## en(am)-2 (Glutamate synthase), Neurospora crassa

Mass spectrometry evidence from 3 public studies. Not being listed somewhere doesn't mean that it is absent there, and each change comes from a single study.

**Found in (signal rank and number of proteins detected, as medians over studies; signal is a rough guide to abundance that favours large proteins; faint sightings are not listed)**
- mycelium: no. 14 of 3600 (1 study)
- conidia: no. 130 of 3600 (1 study)
- cultured cells: no. 250 of 3200 (2 studies, 24 to 470)